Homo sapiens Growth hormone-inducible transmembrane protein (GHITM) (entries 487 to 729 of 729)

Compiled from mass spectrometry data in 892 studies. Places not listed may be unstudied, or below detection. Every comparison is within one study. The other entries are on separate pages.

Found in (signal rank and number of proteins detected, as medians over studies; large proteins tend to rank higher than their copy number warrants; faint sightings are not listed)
• THP-1 macrophages (Homo sapiens with Vaccinia virus) — no. 4100 of 7200 (1 study)
• DAOY cells — no. 4100 of 7000 (1 study)
• bronchial epithelial cells (Homo sapiens with Severe acute respiratory syndrome coronavirus 2) — no. 3600 of 5400 (1 study)
• vertebra — no. 3700 of 5700 (1 study)
• K029A cells — no. 4000 of 6600 (1 study)
• KYSE-270 cells — no. 4600 of 8300 (1 study)
• iPSC-derived astrocytes (Homo sapiens with JC polyomavirus) — no. 4400 of 7600 (1 study)
• iPSC-derived myoblasts — no. 3900 of 5700 (1 study)
• JJN-3 cells — no. 4700 of 8400 (1 study)
• bronchial epithelial cells (Homo sapiens with Severe acute respiratory syndrome-related coronavirus) — no. 3800 of 5400 (1 study)
• A549 cells (Homo sapiens with Human adenovirus C serotype 5) — no. 3800 of 5600 (1 study)
• RCC4 cells — no. 4100 of 6300 (1 study)
• germinal vesicle oocytes — no. 4000 of 6000 (1 study)
• renal proximal tubular epithelial cells — no. 4500 of 7500 (1 study)
• SET-2 cells — no. 4000 of 5900 (1 study)
• medulloblastoma — no. 4600 of 7700 (2 studies, 4400 to 4700)
• NCI-H1568 cells — no. 4400 of 7200 (1 study)
• PL-21 cells — no. 4000 of 5700 (1 study)
• fibroblasts (Homo sapiens with human cytomegalovirus) — no. 4300 of 6600 (1 study)
• T-ALL cells — no. 4500 of 7500 (1 study)
• RS4;11 cells — no. 4000 of 5800 (1 study)
• medulloblastoma tumor — no. 4800 of 8300 (1 study)
• induced hepatocytes — no. 4100 of 5900 (1 study)
• OECM-1 cells — no. 4400 of 6700 (1 study)
• renal proximal tubular epithelial cells (Homo sapiens with BK polyomavirus) — no. 4700 of 7500 (1 study)
• KCNR cells — no. 5100 of 8700 (1 study)
• KG-1 cells — no. 4200 of 6000 (1 study)
• iPSC-derived retinal pigment epithelium — no. 4700 of 7600 (1 study)
• placenta barrier model — no. 4600 of 7000 (1 study)
• LM2 cells — no. 4800 of 7400 (1 study)
• pancreatic tumor — no. 4900 of 7600 (1 study)
• SEM cells — no. 5000 of 8100 (1 study)
• hESC-derived organoids — no. 4800 of 7200 (1 study)
• WM239A cells — no. 4800 of 7200 (1 study)
• 1321N1 cells — no. 6000 of 11000 (1 study)
• MAST109 cells — no. 5700 of 8700 (1 study)
• RC-K8 cells — no. 5400 of 7800 (1 study)
• Mast97 cells — no. 5700 of 8700 (1 study)
• SK-MEL-28 cells — no. 6500 of 11000 (1 study)

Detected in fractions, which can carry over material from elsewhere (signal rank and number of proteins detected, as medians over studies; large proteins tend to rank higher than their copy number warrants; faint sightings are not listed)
• P493-6 cells, membranes — no. 100 of 2700 (1 study)
• K562 cells, SMA-resistant membranes — no. 120 of 710 (1 study)
• SHEP21N cells, membranes — no. 340 of 3200 (1 study)
• IMR-90 cells, insoluble fraction — no. 530 of 7300 (1 study)
• glioblastoma cells, mitochondria-associated membranes — no. 640 of 7500 (1 study)
• metastatic melanoma tissue, extracellular vesicles — no. 590 of 6000 (1 study)
• HL-60 cells, SMA-resistant membranes — no. 300 of 1400 (1 study)
• U2OS cells, chromatin — no. 470 of 3100 (1 study)
• HEK293T cells, mitochondria — no. 490 of 2800 (2 studies, 200 to 780)
• MOLM-13 cells, mitochondria — no. 440 of 2100 (1 study)
• DOK cells, migrasomes — no. 470 of 2300 (1 study)
• HEK293 cells, mitochondria — no. 860 of 6900 (3 studies, 360 to 870)
• K562 cells, mitochondria insoluble fraction — no. 550 of 2700 (1 study)
• IMR-90 cells, soluble fraction — no. 980 of 7100 (1 study)
• iPSC-derived cardiac fibroblast matrix, decellularized extracellular matrix — no. 920 of 5700 (1 study)
• HL-60 cells, nucleus — no. 540 of 1900 (1 study)
• glomerulus, cellular fraction — no. 610 of 2300 (1 study)
• induced pluripotent stem cells, mitochondria-enriched membranes — no. 740 of 3300 (1 study)
• retina, RIPA buffer extract — no. 880 of 4600 (1 study)
• A549 cells, late endosomes (Homo sapiens with Influenza A virus) — no. 1100 of 7200 (1 study)
• NCI-H358 tumoroids, extracellular matrix extract — no. 750 of 2500 (1 study)
• HEK293 cells, soluble fraction — no. 980 of 4300 (1 study)
• HEK293F cells, microsomes — no. 960 of 3500 (1 study)
• HEK293F cells, nucleus — no. 1200 of 5100 (1 study)
• Huh7 cells, nucleus — no. 1200 of 4200 (1 study)
• A549 cells, early endosomes (Homo sapiens with Influenza A virus) — no. 1700 of 7400 (1 study)
• engineered vascular tissue, soluble extract — no. 1800 of 8100 (1 study)
• cerebral cortex, synaptoneurosomes — no. 1600 of 5400 (1 study)
• Huh7 cells, cytoplasm — no. 1700 of 5700 (1 study)

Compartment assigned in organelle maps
• mitochondrion — U2OS cells, NCI-H1568 cells, NCI-H1975 cells, NCI-H2009 cells, NCI-H727 cells, Flp-In 293 cells, MRC-5 cells, fibroblasts, HFFF2 cells, liver, HEK293 cells, SGBS adipocytes, THP-1 cells, iNeurons, A549 cells

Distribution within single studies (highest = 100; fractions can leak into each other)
• HCC1569 cells 100, BT-549 cells 80, HCC1954 cells 73, HCC70 cells 69, down to HCC1187 cells 51
• T47D cells 100, HCC1419 cells 84, SUM149PT cells 78, HCC38 cells 77, down to BT-20 cells 55
• hepatocytes 100, Kupffer cells 91, hepatic stellate cells 27, liver sinusoidal endothelial cells 8
• MM1 cells 100, NB4 cells 83, HL-60 cells 77, Kasumi-1 cells 67, down to UT-7 cells 17
• SK-MEL-1 cells 100, SH-4 cells 86, RPMI-7951 cells 73, SK-MEL-3 cells 60, down to G-361 cells 20
• TT cells 100, SU.86.86 cells 89, KYSE-270 cells 62, COR-L24 cells 20
• HuH-1 cells 100, HepG2 cells 67, HuH-6 cells 63, PH5CH hepatocytes 54, down to HLE cells 19
• K562 cells 100, NCI-H1975 cells 61, A431 cells 55, SK-MEL-2 cells 50, down to BLM cells 25
• PANC-1 cells 100, Panc 10.05 cells 68, AsPC-1 cells 47, HPAC cells 37, down to SW1990 cells 28
• LNCaP cells 100, U2OS cells 47, GAMG cells 42, A549 cells 32, down to HEK293 cells 2
• HuH-1 cells 100, PH5CM-LTb1 cells 78, PH5CH-LTm cells 70, HepG2 cells 67, down to HLE cells 19
• astrocytes 100, GIN28 cells 61, GIN31 cells 46, GIN8 cells 42
• OVSAHO cells 100, CaOV3 cells 72, NIH:OVCAR-3 cells 53, A2780 cells 52, down to KURAMOCHI cells 35
• MCF10A cells 100, MDA-MB-231 cells 36, BT-549 cells 19
• fractions of MDA-MB-231 cells: motile vesicles 100, blebbisomes 65, large extracellular vesicles 51, small extracellular vesicles 1

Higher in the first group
• auranofin vs untreated control, in human A375 melanoma cells: 1.6-fold (n=3)
• riboflavin-deficient vs 1 µM riboflavin medium, 144 h, in human A375 melanoma cells: 2.4-fold (n=5)
• NS1 G184R vs NS1 G184 virus (dsRNA-binding mutant, F103/M106 background), in human A549 cells: 1.9-fold (n=6)
• dexamethasone (1 µM, 48 h) vs untreated, in human A549 lung adenocarcinoma cells: 1.5-fold (n=4)
• LPS (24 h) vs untreated, in differentiated polarized monolayers of human ARPE-19 cells: 1.5-fold (n=3)
• osteogenic induction for 14 days vs growth medium (day 0), mock control cells, in human ASC/TERT1 adipose-derived mesenchymal stem cells carrying an empty vector: 2-fold (n=3)
• adipogenic differentiation (14 days) vs undifferentiated, in human bone marrow-derived mesenchymal stromal cells expanded in culture: 2-fold (n=5)
• paraquat (100 µM, 24 h) vs untreated, in primary human brain microvascular endothelial cells: quantified only in paraquat (n=3)
• differentiated cells vs stem cells, in differentiated epithelial cells of human colon organoids grown in vitro vs stem cells of human colon organoids grown in vitro: 1.8-fold (n=3)
• cortical organoids (IDMA medium) vs undifferentiated iPSCs, in 10-week cortical organoids differentiated from human induced pluripotent stem cells vs human induced pluripotent stem cells (UCLiOO017-A-1 line): 2.4-fold (n=3)
• covalent PIN1 inhibitor CL71 vs DMSO, in cultured human cells: 1.3-fold (n=2)
• 60 days of differentiation vs undifferentiated stem cells, in human neocortex-derived neuroepithelial stem cell cultures: 2.6-fold (n=3)
• 90 days of differentiation vs undifferentiated stem cells, in human neocortex-derived neuroepithelial stem cell cultures: 3.5-fold (n=3)
• 120 days of differentiation vs undifferentiated stem cells, in human neocortex-derived neuroepithelial stem cell cultures: 1.7-fold (n=2)
• rosiglitazone vs solvent control, in adipocytes differentiated in culture from stromal vascular fraction cells of human subcutaneous adipose tissue: 2.6-fold (n=7)
• gefitinib-resistant HCC827/GR vs parental HCC827, in human HCC827 lung adenocarcinoma cells: 2.3-fold (n=3)
• MRPS31 knockout vs wild type, in human HEK293 cells: 2.1-fold (n=4)
• doxycycline-induced SPG7 E409Q vs uninduced (DMSO), in human HEK cells with inducible His-tagged SPG7: 1.6-fold (n=5)
• NDUFB10 knockout vs wild type, in human HEK293T cells: 1.7-fold (n=3)
• HCMV infection (72 h) vs mock, in wild-type cells, in human HFF-1 foreskin fibroblasts: 1.5-fold (n=4)
• Inflachromene (5 days) vs untreated, in proliferative early-passage human IMR90 lung fibroblasts: 1.7-fold (n=3)
• induced hepatocytes vs iPSCs, both control, in induced hepatocytes differentiated from human iPSCs in culture vs human induced pluripotent stem cells: 1.6-fold (n=5)
• Ngn2-induced neurons (18 days) vs hiPSCs, in human hiPSC-derived Ngn2-induced neurons vs human hiPSCs: 1.8-fold (n=2)
• day 10 vs day 0 of neuronal differentiation, in H9 human embryonic stem cells differentiating into induced neurons by NGN2 induction: 1.4-fold (n=2)
• day 12 vs day 0 of neuronal differentiation, in H9 human embryonic stem cells differentiating into induced neurons by NGN2 induction: 1.3-fold (n=2)
• day 14 of neuronal induction vs undifferentiated iPSCs, in human iPSC-derived cells carrying doxycycline-inducible NGN2, cultured feeder-free: 1.7-fold (n=3)
• iPSC 201B7 vs parental dermal fibroblasts, in human induced pluripotent stem cells 201B7 vs human dermal fibroblasts HDF1388 in culture: 2-fold (n=3)
• day 7 of neuronal differentiation vs undifferentiated iPSCs, in human KOLF2.1J iPSCs differentiated into neurons in culture: 3.9-fold (n=5)
• day 10 of neuronal differentiation vs undifferentiated iPSCs, in human KOLF2.1J iPSCs differentiated into neurons in culture: 1.8-fold (n=5)
• day 14 of neuronal differentiation vs undifferentiated iPSCs, in human KOLF2.1J iPSCs differentiated into neurons in culture: 2.4-fold (n=5)
• day 21 of neuronal differentiation vs undifferentiated iPSCs, in human KOLF2.1J iPSCs differentiated into neurons in culture: 2.7-fold (n=5)
• day 28 of neuronal differentiation vs undifferentiated iPSCs, in human KOLF2.1J iPSCs differentiated into neurons in culture: 2.2-fold (n=5)
• day 7 of differentiation vs day 0 iPSCs, in human Ff-I01 iPSCs differentiated into hepatocyte-like cells in 2D culture: 2-fold (n=3)
• day 9 of differentiation vs day 0 iPSCs, in human Ff-I01 iPSCs differentiated into hepatocyte-like cells in 2D culture: 1.5-fold (n=3)
• day 11 of differentiation vs day 0 iPSCs, in human Ff-I01 iPSCs differentiated into hepatocyte-like cells in 2D culture: 1.4-fold (n=3)
• basal-out suspension culture vs Matrigel culture, both in differentiation medium for 6 days, in human jejunal enteroids derived from adult stem cells: 2.2-fold (n=4)
• apical-out suspension culture vs Matrigel culture, both in differentiation medium for 6 days, in human jejunal enteroids derived from adult stem cells: 3-fold (n=4)
• imatinib-resistant ImR vs parental K562, both drug-free, in human K562 chronic myeloid leukemia cells and their imatinib-resistant derivative ImR: 1.4-fold (n=4)
• PUM2 siRNA vs non-targeting siRNA, in human KGN granulosa tumor cells: 1.9-fold (n=3)
• differentiation day 1 (24 h) vs proliferating myoblasts (day -1), in immortalized human KM155C25 skeletal muscle satellite cells: 1.3-fold (n=3)
• differentiation day 2 (48 h) vs proliferating myoblasts (day -1), in immortalized human KM155C25 skeletal muscle satellite cells: 1.5-fold (n=3)
• differentiation day 3 (72 h) vs proliferating myoblasts (day -1), in immortalized human KM155C25 skeletal muscle satellite cells: 1.5-fold (n=3)
• differentiation day 4 (96 h) vs proliferating myoblasts (day -1), in immortalized human KM155C25 skeletal muscle satellite cells: 1.6-fold (n=3)
• compound T (48 h) vs DMSO, in human LNCaP cells: 2.1-fold (n=3)
• FGF4 (24 h) vs control, in human MCF-7 breast cancer cells: 1.5-fold (n=3)
• JPH203 vs untreated, in human MIA PaCa-2 pancreatic cancer cells: 1.3-fold (n=3)
• doxycycline-induced CDS2 knockout vs DMSO vehicle, in human OMM2.5 uveal melanoma cells expressing Cas9 with a doxycycline-inducible CDS2 sgRNA: 1.4-fold (n=3)
• 5 uM brequinar (24 h) vs DMSO, in human PaTu-8988T pancreatic cancer cells: 1.6-fold (n=3)
• day 18 vs day 0 of neuronal induction, 2D culture, in human ReNcell neural stem cells differentiated into neurons: 1.6-fold (n=2)
• FT671 vs DMSO, undifferentiated, in human SH-SY5Y neuroblastoma cells: 2.3-fold (n=3)
• SW620 vs SW480 cells, in human SW620 colorectal adenocarcinoma cells vs human SW480 colorectal adenocarcinoma cells: 1.4-fold (n=3)
• chronic vs acute stimulation at day 8, in in vitro stimulated primary human T cells: 1.8-fold (n=3)
• PMA-differentiated M0 macrophages vs undifferentiated THP-1 monocytes, in PMA-differentiated human THP-1 macrophages vs human THP-1 cells: 2.4-fold (n=3)
• CPSF6 knockdown vs non-silencing control, both at 37 °C, in human U-2 OS osteosarcoma cells: 2.2-fold (n=4)
• CPSF6 knockdown vs non-silencing control, both at 39 °C, in human U-2 OS osteosarcoma cells: 2-fold (n=4)
• 32 °C vs 37 °C in non-silencing control cells, in human U-2 OS osteosarcoma cells: 1.9-fold (n=4)
• EL133 vs Bardoxolone, in human U2OS cells: 1.7-fold (n=4)
• TBXT-inhibiting DARPin D4 vs control DARPin E3_5, both with non-targeting sgRNA, in human UM-Chor1 chordoma cells expressing Cas9: 1.6-fold (n=3)
• etoposide-resistant WERI-ETOR vs parental WERI-RB1, in human WERI-RB1 retinoblastoma cells: 1.6-fold (n=5)

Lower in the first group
• 22Rv1 prostate cancer cells vs benign RWPE-1 cells, both in MEM, in human 22Rv1 prostate cancer cells vs human RWPE-1 benign prostate epithelial cells: 1.6-fold (n=3)
• A922500 (DGAT1 inhibitor, 72 h) vs untreated, in human A375 melanoma cells: 1.7-fold (n=3)
• CR-1-31-B (10 nM, 36 h) vs DMSO, in BRAF-inhibitor-resistant human A375R melanoma cells selected with PLX4032: 1.8-fold (n=4)
• PR8 virus with NS1 F103/M106 infection vs mock, in human A549 cells: 1.8-fold (n=6)
• SARS-CoV-2 infection (24 h) vs uninfected, in human A549-ACE2 cells: 1.7-fold (n=2)
• prototypic OROV BeAn infection vs mock, in brain organoids derived from human induced pluripotent stem cells: 2-fold (n=3)
• novel reassortant OROV infection vs mock, in brain organoids derived from human induced pluripotent stem cells: 1.8-fold (n=3)
• BT-549 triple-negative breast cancer cells vs non-tumorigenic MCF-10A cells, in human BT-549 breast cancer cells vs human MCF-10A breast epithelial cells: 5.1-fold (n=9)
• RS-35d (20 µM, 24 h) vs DMSO vehicle, in human BxPC-3 pancreatic ductal adenocarcinoma cells: quantified only in Control (n=3)
• SARS-CoV-2 infection (24 h) vs mock, in human Calu-3 cells: 1.8-fold (n=3)
• day 70 vs day 0 of differentiation, in human cerebral organoids derived from stem cells: 1.3-fold (n=4)
• day 120 vs day 0 of differentiation, in human cerebral organoids derived from stem cells: 1.5-fold (n=4)
• doxycycline-induced EWSR1-ERG knockdown vs untreated, in human CHLA-25 Ewing sarcoma cells with doxycycline-inducible EWSR1-ERG shRNA: 1.5-fold (n=3)
• primary colorectal carcinoma vs normal adjacent mucosa, in colon tissue of patients with metastatic colorectal cancer: 2.3-fold (n=4)
• STOML2 knockout vs wild type, in mitochondria isolated from cultured human cells: 4.1-fold (n=3)
• FBL knockdown vs scrambled control, 48 h, in cultured human cells: 1.4-fold (n=3)
• FBL knockdown vs scrambled control, 96 h, in cultured human cells: 1.7-fold (n=3)
• ATP5MG-tFT vs ILE-Deg-tFT expression, in human HEK293 Flp-In T-REx cells: 1.7-fold (n=4)
• doxycycline-induced wild-type AFG3L2 vs uninduced (DMSO), in human HEK cells with inducible His-tagged AFG3L2: 1.5-fold (n=5)
• ATPAF1, ATPAF2 and FMC1 triple knockout vs wild type, in mitoplasts from human HEK293 cells: 2.2-fold (n=2)
• diclofenac plus interleukin-6 vs interleukin-6 alone, in human HepG2 hepatoma cells: 1.7-fold (n=3)
• diclofenac vs DMSO vehicle, in human HepG2 hepatoma cells: 1.6-fold (n=3)
• day 2 vs day 0 of neuronal differentiation, in H9 human embryonic stem cells differentiating into induced neurons by NGN2 induction: 1.4-fold (n=2)
• passage 0 vs day 17 of differentiation, in human induced pluripotent stem cells differentiated into keratinocytes in culture: 1.7-fold (n=5)
• chronic BRAF-inhibitor resistant vs parental, both DMSO-treated, in human K029A melanoma cells: 1.3-fold (n=3)
• MYLIP knockdown vs non-targeting control, in lysosomes isolated by Lyso-IP from human K562 CRISPRi cells (total lysosomal extract): 1.3-fold (n=3)
• ATP6V1E1 knockdown vs non-targeting control, in lysosomes isolated by Lyso-IP from human K562 CRISPRi cells (total lysosomal extract): 1.3-fold (n=3)
• day 34 vs day 22 of differentiation, in kidney organoids differentiated from human induced pluripotent stem cells: 2.3-fold (n=3)
• day 15 of differentiation vs day 0, wild type, in human LUHMES cells differentiated towards neurons in culture: 2.3-fold (n=3)
• long-term estrogen-deprived (LTED) vs parental, both serum-starved and unstimulated, in human MCF7 breast cancer cells: 1.7-fold (n=3)
• long-term estrogen deprivation vs parental regular medium, in human MCF7 breast cancer cells: 1.6-fold (n=3)
• MDA-MB-231 triple-negative breast cancer cells vs non-tumorigenic MCF-10A cells, in human MDA-MB-231 breast cancer cells vs human MCF-10A breast epithelial cells: 2.8-fold (n=9)
• CD44 siRNA knockdown vs control, in human MDA-MB-468 breast cancer cells: 1.4-fold (n=3)
• formalin-fixed paraffin-embedded vs fresh frozen preservation, in WHO grade I meningioma tumour tissue from patients: 1.8-fold (n=8)
• hydroxychloroquine vs water control, in human MIA PaCa-2 pancreatic cancer cells: 1.9-fold (n=3)
• wild-type COX4I1 cDNA vs empty vector, in mitochondria isolated from COX4I1-knockout human MOLM-13 leukemia cells: 1.5-fold (n=3)
• M1 polarization (LPS + IFN-gamma) vs M2 polarization (IL-4 + IL-13), in in vitro polarized macrophages derived from blood monocytes of healthy donors: 1.7-fold (n=3)
• IGF1 supplementation vs none, day 3 of differentiation, in primary human myotubes differentiated in culture from skeletal muscle myoblasts in serum-free medium: 3.4-fold (n=4)
• ONECUT2 induction with doxycycline vs uninduced, in human NCI-H510 small cell lung cancer cells with doxycycline-inducible ONECUT2: 2.5-fold (n=4)
• BCL2 inhibitor (72 h) vs DMSO, in human high-grade serous ovarian cancer cells: 1.8-fold (n=3)
• PC3 prostate cancer cells vs benign RWPE-1 cells, both in MEM, in human PC3 prostate cancer cells vs human RWPE-1 benign prostate epithelial cells: 10-fold (n=3)
• STAU1 knockdown vs control, in human RD embryonal rhabdomyosarcoma cells: 3.6-fold (n=3)
• palbociclib 6 days vs 2 days, in human RPE1 cells arrested in G1 with palbociclib: 1.4-fold (n=3)
• 10 µM TBBPA vs DMSO (4 days), in in vitro differentiated human SGBS adipocytes: 1.7-fold (n=4)
• 10 µM TCBPA vs DMSO (4 days), in in vitro differentiated human SGBS adipocytes: 1.5-fold (n=4)
• 10 µM TBBPA vs DMSO (8 days), in in vitro differentiated human SGBS adipocytes: 1.7-fold (n=4)
• 10 µM TCBPA vs DMSO (8 days), in in vitro differentiated human SGBS adipocytes: 1.9-fold (n=4)
• retinoic acid then retinoic acid plus TPA in 3% FBS for 6 days vs undifferentiated, in human SH-SY5Y neuroblastoma cells: 1.9-fold (n=3)
• periprosthetic joint infection vs non-infectious arthroplasty failure, in sonicate fluid from arthroplasty components removed at revision surgery from people: 2.2-fold (n=24)
• DON vs untreated, in human U1 promonocytic cells latently infected with HIV-1: 1.3-fold (n=3)
• DON plus prostratin vs untreated, in human U1 promonocytic cells latently infected with HIV-1: 1.5-fold (n=3)
• Bardoxolone vs DMSO, in human U2OS cells: 1.8-fold (n=4)
• DON plus prostratin vs untreated, in human U937 promonocytic cells: 1.6-fold (n=3)

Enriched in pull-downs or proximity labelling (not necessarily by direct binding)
• FLAG-AK2 pull-down vs empty vector pull-down, both SDA crosslinked in cells, in anti-FLAG pull-downs from human 293 cells transfected with FLAG-AK2 vs anti-FLAG pull-downs from human 293 cells transfected with empty vector: 22-fold (n=3)
• FLAG-SPSB1 pull-down vs empty vector pull-down, in anti-FLAG pull-downs from human 293FT cells: quantified only in SPSB1 bait (n=4)
• HA-EDEM2 pull-down vs empty vector pull-down, in anti-HA pull-downs from human A375 melanoma cells: 11-fold (n=3)
• FLAG-PLIN5 pull-down vs FLAG-β-Gal pull-down, in anti-FLAG pull-downs from human AC16 cardiomyocytes: quantified only in PLIN5 wt IP (n=3)
• FLAG-PLIN5(Δ461-463) pull-down vs FLAG-β-Gal pull-down, in anti-FLAG pull-downs from human AC16 cardiomyocytes: quantified only in PLIN5 Δ461-463 IP (n=3)
• COX4-Flag pull-down vs COA7 knockout control, in anti-FLAG pull-downs from human cultured cells: 6.2-fold (n=3)
• TMEM126A-Flag pull-down vs wild-type control, digitonin, in anti-FLAG pull-downs from human cultured cells: quantified only in TMEM126A-Flag Dig (n=3)
• NDUFA9 pull-down vs mitochondrial-targeted control, empty vector, DMSO, in streptavidin pull-downs of mitochondrial fractions from human cultured cells expressing TurboID (BF) fusions: 7.2-fold (n=3)
• ATP5A pull-down vs mitochondrial-targeted control, empty vector, DMSO, in streptavidin pull-downs of mitochondrial fractions from human cultured cells expressing TurboID (BF) fusions: 4.8-fold (n=3)
• x-alk-IAA probe with UV vs DMSO vehicle, in neutravidin pull-downs of clicked probe-labeled proteins from human epithelial cancer cells: quantified only in x-alk-IAA UV (n=4)
• x-alk-IAA probe with UV vs without UV, in neutravidin pull-downs of clicked probe-labeled proteins from human epithelial cancer cells: quantified only in x-alk-IAA UV (n=4)
• wild-type Sec61b pull-down vs control pull-down, in Sec61b pull-downs from human HEK293 cells: 25-fold (n=2)
• wild-type Sec61b pull-down with ER stress-inducing drug vs control pull-down, in Sec61b pull-downs from human HEK293 cells: 32-fold (n=2)
• COX4-FLAG pull-down vs untagged control, in anti-FLAG pull-downs from human HEK293 cells: 3.1-fold (n=3)
• APEX2-ULK1 vs APEX2 alone, both with FIP200 siRNA, in APEX2 proximity-labelling streptavidin pull-downs from human HEK293 Flp-In T-REx cells: 2.8-fold (n=3)
• FLAG-TOM20 pull-down vs control pull-down, in anti-FLAG pull-downs of mitochondria from human HEK293 Flp-In T-REx cells: 2.8-fold (n=4)
• HA-CCDC127 pull-down vs mock, both in FAM136A knockout cells, in anti-HA immunoprecipitates from human HEK293 Flp-In T-REx FAM136A knockout cells grown on glucose: quantified only in HA-CCDC127 (n=4)
• TOMM22-FLAG pull-down vs empty vector pull-down, in anti-FLAG pull-downs from mitochondria of human HEK293T cells: 2.2-fold (n=4)
• AFG3L2-His pull-down vs cells without His-tagged bait, in anti-His pull-downs from human HEK293T Flp-In T-REx cells after DSP cross-linking and digitonin lysis: 8.1-fold (n=4)
• AFG3L2 E408Q-His pull-down vs cells without His-tagged bait, in anti-His pull-downs from human HEK293T Flp-In T-REx cells after DSP cross-linking and digitonin lysis: 21-fold (n=4)
• NDP52 IP vs control IP, both irradiated, in human Group 3 medulloblastoma cells: 2.3-fold (n=3)
• probe 1 vs Navtemadlin alone without probe, in streptavidin-enriched proteins from human SJSA-1 cells photo-crosslinked with clickable probes: 2-fold (n=4)
• probe 2 vs Navtemadlin alone without probe, in streptavidin-enriched proteins from human SJSA-1 cells photo-crosslinked with clickable probes: 3.2-fold (n=4)
• OB-b3 probe (1 µM) vs null probe (20 µM), in biotin-azide Neutravidin pull-downs of photo-crosslinked probe-labelled proteins from human SJSA-1 cells: 2.9-fold (n=4)
• OB-b3 probe vs parent compound OB-b alone, in streptavidin-type (NeutrAvidin) enrichment of probe-labelled proteins from human SJSA-1 cells: quantified only in probe (n=4)
• APEX2-ULK1-K46I vs APEX2 alone, both tethered to mitochondria, in APEX2 proximity-labelling streptavidin pull-downs from human U2OS Flp-In T-REx cells expressing mitochondria-anchored FRB-FIS1: 3.7-fold (n=3)

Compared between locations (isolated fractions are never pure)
• late vs early endosomes, infected without amphotericin B, in Homo sapiens A549 cells: 1.8-fold higher (n=3)
• primary adipocytes vs stromal vascular fraction, in Homo sapiens: 1.5-fold higher (n=7)
• density fraction 4 (endo-lysosomal-enriched EVs) vs fraction 1 (plasma membrane-enriched EVs), in extracellular vesicles isolated by density gradient from postmortem brain tissue of individuals with Alzheimer's disease: 2.7-fold higher (n=8)
• density fraction 7 (mitochondria-enriched EVs) vs fraction 4 (endo-lysosomal-enriched EVs), in extracellular vesicles isolated by density gradient from postmortem brain tissue of individuals with Alzheimer's disease: 4.8-fold higher (n=8)
• density fraction 8 vs fraction 1, in extracellular vesicles isolated by density gradient from postmortem brain tissue of individuals with Alzheimer's disease: 13-fold higher (n=5)
• membrane/organelle fraction vs cytosol, resting cells, in Homo sapiens CD4+ T cells: 6.2-fold higher (n=3)
• isolated cerebral vessels vs bulk cortical tissue, in cortical brain tissue of healthy adult humans: 4.5-fold higher (n=4)
• cultured fibroblasts vs cultured keratinocytes, in Homo sapiens: 3.1-fold lower (n=5)
• nuclear vs cytoplasmic fraction, mock-infected, in Homo sapiens foreskin fibroblasts: 1.7-fold higher (n=3)
• nuclear fraction vs cytoplasmic fraction, in Homo sapiens HEK293F cells: 5.9-fold higher (n=4)
• hepatic stellate cells vs hepatocytes, in Homo sapiens: 3-fold lower (n=3)
• HLE cells vs PH5CH hepatocytes, in Homo sapiens: 2.4-fold lower (n=3)
• HT-29 cells vs iPSCs, in Homo sapiens: 1.5-fold higher (n=3)
• KURAMOCHI vs OVSAHO cells, in Homo sapiens: 2.9-fold lower (n=6)
• KURAMOCHI vs NIHOVCAR3 cells, in Homo sapiens: 1.5-fold lower (n=6)
• KURAMOCHI vs CAOV3 cells, in Homo sapiens: 1.9-fold lower (n=6)
• liver sinusoidal endothelial cells vs hepatocytes, in Homo sapiens: 12-fold lower (n=3)
• MoVes vs small EVs, in extracellular vesicles from human MDA-MB-231 breast cancer cells: 240-fold higher (n=3)
• nucleus vs whole cell input, in human neural stem cells: 1.7-fold lower (n=4)
• RKO cells vs iPSCs, in Homo sapiens: 1.5-fold higher (n=3)
• SCC-25 cells vs HSC-6 cells, in Homo sapiens: 3-fold lower (n=3)